Macaca mulatta SNX3, Sorting nexin-3 [F6W8H1]

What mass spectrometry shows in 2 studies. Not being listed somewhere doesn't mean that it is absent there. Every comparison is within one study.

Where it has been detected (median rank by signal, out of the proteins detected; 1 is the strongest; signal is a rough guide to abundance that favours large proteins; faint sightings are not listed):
- skin of back — rank 470 of 5300 (1 study)
- spleen — rank 520 of 6400 (1 study)
- aortic arch — rank 450 of 4800 (1 study)
- femoral artery — rank 410 of 3500 (1 study)
- kidney — rank 540 of 5900 (1 study)
- supramarginal gyrus — rank 650 of 6200 (1 study)
- lung — rank 660 of 6200 (1 study)
- adrenal gland — rank 730 of 7100 (1 study)
- fallopian tube — rank 690 of 6400 (1 study)
- uterus — rank 600 of 4800 (1 study)
- hippocampus — rank 690 of 5800 (1 study)
- frontal pole — rank 710 of 6000 (1 study)
- ovary — rank 610 of 4400 (1 study)
- cecum — rank 750 of 6500 (1 study)
- stomach — rank 790 of 6600 (1 study)
- pituitary gland — rank 840 of 7200 (1 study)
- thyroid gland — rank 740 of 5000 (1 study)
- superior temporal gyrus — rank 810 of 6000 (1 study)
- ileocecum — rank 780 of 5300 (1 study)
- carotid artery — rank 750 of 4500 (1 study)
- thymus — rank 940 of 6800 (1 study)
- hypothalamus — rank 910 of 6100 (1 study)
- heart — rank 750 of 3300 (1 study)
- femoral vein — rank 750 of 3300 (1 study)
- entorhinal cortex — rank 520 of 1300 (1 study)
- primary visual cortex — rank 560 of 1200 (1 study)
- pancreas — rank 1200 of 5300 (1 study)
- skeletal muscle — rank 790 of 2000 (1 study)
- liver — rank 1200 of 4900 (1 study)
- facial skin — rank 1100 of 3400 (1 study)
- duodenum — rank 1400 of 5900 (1 study)